# tyr-4 (TYRosinase), Caenorhabditis elegans [O01497]

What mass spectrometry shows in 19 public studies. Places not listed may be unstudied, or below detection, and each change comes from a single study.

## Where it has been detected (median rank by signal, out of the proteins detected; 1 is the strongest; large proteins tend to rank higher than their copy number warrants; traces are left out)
• adult worm; no. 520 of 1900 (1 study)
• young adult; no. 1800 of 5200 (2 studies, 1600 to 2000)
• whole animal; no. 1800 of 4700 (4 studies, 1100 to 2500)
• whole body; no. 2100 of 5100 (5 studies, 1200 to 3000)
• whole organism; no. 2300 of 4100 (6 studies, 1200 to 3000)

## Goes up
• adult day 10 vs adult day 1, in single whole adult Caenorhabditis elegans worms: 9.8-fold (n=10)
• adult day 5 vs adult day 1, in single whole adult Caenorhabditis elegans worms: 6.8-fold (n=11)
• day 6 vs day 0, wild type, in insoluble protein aggregates from Caenorhabditis elegans: 4.7-fold (n=3)
• day 15 vs day 1 of adulthood, wild type, in whole adult C. elegans worms: 2.2-fold (n=4)
• ncl-1 RNAi vs control RNAi at adult day 12, in whole adult Caenorhabditis elegans worms fed E. coli HT115: 1.7-fold (n=5)
• adult day 12 vs adult day 2, both control RNAi, in whole adult Caenorhabditis elegans worms fed E. coli HT115: 2.5-fold (n=5)